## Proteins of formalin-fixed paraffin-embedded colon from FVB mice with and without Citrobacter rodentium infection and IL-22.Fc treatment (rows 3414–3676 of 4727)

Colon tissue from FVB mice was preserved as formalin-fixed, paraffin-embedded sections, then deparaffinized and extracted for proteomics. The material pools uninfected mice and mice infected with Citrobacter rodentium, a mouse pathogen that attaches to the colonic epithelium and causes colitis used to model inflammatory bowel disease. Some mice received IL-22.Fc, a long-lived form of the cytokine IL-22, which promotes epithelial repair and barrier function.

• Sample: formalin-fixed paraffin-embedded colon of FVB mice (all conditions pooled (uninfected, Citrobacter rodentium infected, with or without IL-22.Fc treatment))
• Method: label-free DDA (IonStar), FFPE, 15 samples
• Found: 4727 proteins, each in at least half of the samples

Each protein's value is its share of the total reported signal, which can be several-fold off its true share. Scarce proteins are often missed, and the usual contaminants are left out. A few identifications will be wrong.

Safb2: 8.5 ppm; Ube3c: 8.5 ppm; Lsr: 8.5 ppm; Prps2: 8.4 ppm; Vkorc1l1: 8.4 ppm; Mre11: 8.4 ppm; Kdm5a: 8.4 ppm; Gatad2b: 8.4 ppm; Eri1: 8.4 ppm; Itln1: 8.4 ppm.
Stau1: 8.4 ppm; Utp15: 8.4 ppm; Fahd2a: 8.3 ppm; Mark1: 8.3 ppm; Paip1: 8.3 ppm; Ano10: 8.3 ppm; D2hgdh: 8.3 ppm; Vipas39: 8.3 ppm; Nudt14: 8.3 ppm; Sh3pxd2b: 8.3 ppm.
Rcor1: 8.3 ppm; Dnttip2: 8.3 ppm; Dip2a: 8.3 ppm; Mrps25: 8.3 ppm; Cel: 8.3 ppm; Mpz: 8.3 ppm; Ddx18: 8.3 ppm; Arap1: 8.3 ppm; Trim31: 8.3 ppm; Cyp2s1: 8.3 ppm.
Armc6: 8.2 ppm; Usp24: 8.2 ppm; Ppig: 8.2 ppm; Rsl1d1: 8.2 ppm; Necap1: 8.2 ppm; Nceh1: 8.2 ppm; St6gal1: 8.2 ppm; Nrf1: 8.2 ppm; Brd2: 8.2 ppm; Plod1: 8.2 ppm.
Vdr: 8.2 ppm; Csnk1g1: 8.2 ppm; Ublcp1: 8.2 ppm; Selenos: 8.2 ppm; Mrpl48: 8.1 ppm; Faf1: 8.1 ppm; Cdc42bpa: 8.1 ppm; Cdc73: 8.1 ppm; Trim29: 8.1 ppm; Grb7: 8.1 ppm.
Nt5c2: 8.1 ppm; Plod2: 8.1 ppm; Vtn: 8.1 ppm; Nrm: 8.1 ppm; Creld2: 8.1 ppm; Cpsf2: 8.1 ppm; Lmf1: 8.1 ppm; Hsdl1: 8.1 ppm; Wasl: 8.1 ppm; Mrps14: 8.1 ppm.
P01631 (Ig kappa chain V-II region 26-10): 8 ppm; Ndrg2: 8 ppm; Gnl2: 8 ppm; Cope: 8 ppm; Cdkn1b: 8 ppm; Ptpn2: 8 ppm; Gulp1: 8 ppm; Klf5: 8 ppm; Snx4: 8 ppm; Mrpl11: 8 ppm.
Faim: 8 ppm; Vps11: 8 ppm; Wdr75: 8 ppm; Exoc2: 8 ppm; Ighg2b: 7.9 ppm; Exosc5: 7.9 ppm; Mettl26: 7.9 ppm; Pdhx: 7.9 ppm; Rab3a: 7.9 ppm; Smpd4: 7.9 ppm.
Nudcd3: 7.9 ppm; Tmed5: 7.9 ppm; Acy3: 7.9 ppm; Dhcr24: 7.9 ppm; Igf2bp2: 7.9 ppm; Stk39: 7.9 ppm; Bud23: 7.9 ppm; Arhgap27: 7.9 ppm; Kif13a: 7.9 ppm; Inf2: 7.9 ppm.
Scfd2: 7.9 ppm; Hspa12a: 7.9 ppm; Txnrd2: 7.9 ppm; Yars2: 7.9 ppm; Otc: 7.9 ppm; Sspn: 7.9 ppm; Pithd1: 7.9 ppm; Cyb5r4: 7.8 ppm; Hagh: 7.8 ppm; Usp11: 7.8 ppm.
Nudt10: 7.8 ppm; Vps4a: 7.8 ppm; Snap23: 7.8 ppm; Znfx1: 7.8 ppm; Rnf2: 7.8 ppm; Rbm42: 7.8 ppm; Trappc1: 7.8 ppm; Cers2: 7.8 ppm; Stard10: 7.8 ppm; Polr1d: 7.8 ppm.
Vps25: 7.8 ppm; Lipa: 7.8 ppm; Pacsin3: 7.7 ppm; Ptges3: 7.7 ppm; Clcn2: 7.7 ppm; Pdk3: 7.7 ppm; Atp6v1e1: 7.7 ppm; Eogt: 7.7 ppm; Rfc1: 7.7 ppm; Cog2: 7.7 ppm.
Cog7: 7.7 ppm; Rint1: 7.7 ppm; Kdm3b: 7.7 ppm; Psmg3: 7.7 ppm; Zpr1: 7.7 ppm; Gtf3c4: 7.7 ppm; Carmil1: 7.7 ppm; Xpot: 7.7 ppm; Cox7a1: 7.7 ppm; Nup43: 7.7 ppm.
Mpp7: 7.7 ppm; Rnf40: 7.6 ppm; Ptprk: 7.6 ppm; Adrm1: 7.6 ppm; Dlg3: 7.6 ppm; Tor2a: 7.6 ppm; Irak4: 7.6 ppm; Reg2: 7.6 ppm; Psme4: 7.6 ppm; Nfyc: 7.6 ppm.
Rida: 7.6 ppm; Bcar1: 7.6 ppm; Hccs: 7.5 ppm; Nudt16: 7.5 ppm; Tmem41b: 7.5 ppm; Ehf: 7.5 ppm; Numbl: 7.5 ppm; Snx18: 7.5 ppm; Tbc1d22a: 7.5 ppm; Pbk: 7.5 ppm.
Hdhd2: 7.4 ppm; Tom1: 7.4 ppm; Eps15: 7.4 ppm; Mocs1: 7.4 ppm; Tmx2: 7.4 ppm; Chp1: 7.4 ppm; Tfip11: 7.4 ppm; Csnk1d: 7.3 ppm; Fhl3: 7.3 ppm; Chmp7: 7.3 ppm.
Acad10: 7.3 ppm; Bpnt2: 7.3 ppm; Rbm8a: 7.3 ppm; Nbeal2: 7.3 ppm; Syvn1: 7.3 ppm; Atrx: 7.3 ppm; Odr4: 7.3 ppm; Uaca: 7.3 ppm; Stat5a: 7.3 ppm; Trip13: 7.3 ppm.
Sparcl1: 7.3 ppm; Mfge8: 7.3 ppm; Enpep: 7.3 ppm; Qsox2: 7.3 ppm; Leo1: 7.3 ppm; Selenot: 7.3 ppm; Strip1: 7.2 ppm; Oga: 7.2 ppm; Ppm1f: 7.2 ppm; Arhgef6: 7.2 ppm.
Prorsd1: 7.2 ppm; Dennd10: 7.2 ppm; Sox8: 7.2 ppm; Hmox1: 7.2 ppm; Ptges: 7.2 ppm; Larp7: 7.2 ppm; Dynlrb1: 7.2 ppm; Ephb2: 7.2 ppm; Dock6: 7.2 ppm; Ctsg: 7.2 ppm.
Naa11: 7.1 ppm; Mrps17: 7.1 ppm; Camk2a: 7.1 ppm; Atp6v0a2: 7.1 ppm; Trim2: 7.1 ppm; Fndc3a: 7.1 ppm; Plk1: 7.1 ppm; Mrpl55: 7.1 ppm; Rab29: 7.1 ppm; Ints5: 7.1 ppm.
Tbce: 7.1 ppm; Las1l: 7.1 ppm; Slc33a1: 7.1 ppm; Arfgap1: 7.1 ppm; Acyp2: 7.1 ppm; Cmtr1: 7.1 ppm; Stx4: 7.1 ppm; Pofut2: 7.1 ppm; Ssbp1: 7.1 ppm; Pkn2: 7 ppm.
Pld3: 7 ppm; Eci2: 7 ppm; Pir: 7 ppm; Ephx2: 7 ppm; Ube2h: 7 ppm; Ephb3: 7 ppm; Cyp2c55: 7 ppm; Chd8: 7 ppm; Nup62: 7 ppm; Focad: 7 ppm.
Slc25a32: 7 ppm; Fdft1: 7 ppm; Cops7a: 7 ppm; Banf1: 7 ppm; Dag1: 7 ppm; Matn2: 6.9 ppm; Tmco1: 6.9 ppm; Mgat2: 6.9 ppm; Rrp1b: 6.9 ppm; D17h6s53e: 6.9 ppm.
Rheb: 6.9 ppm; Osbpl9: 6.9 ppm; C9: 6.9 ppm; Tmcc3: 6.9 ppm; Evl: 6.9 ppm; Ube2e2: 6.9 ppm; Ndufs6: 6.9 ppm; Tle1: 6.8 ppm; Tbc1d17: 6.8 ppm; F8a1: 6.8 ppm.
Apobec3: 6.8 ppm; Irf2bp1: 6.8 ppm; Epb41l5: 6.8 ppm; Anxa13: 6.8 ppm; Apip: 6.8 ppm; Syne1: 6.8 ppm; Cd109: 6.8 ppm; Pum2: 6.8 ppm; Akr1e2: 6.8 ppm; Clasp1: 6.7 ppm.
Enpp1: 6.7 ppm; Abcd1: 6.7 ppm; Mrpl18: 6.7 ppm; Taok1: 6.7 ppm; Snap29: 6.7 ppm; Tbc1d15: 6.7 ppm; Ube2g2: 6.7 ppm; Cpped1: 6.7 ppm; Naip6: 6.7 ppm; Ddx24: 6.7 ppm.
Clasp2: 6.7 ppm; Ppan: 6.7 ppm; Arhgef5: 6.7 ppm.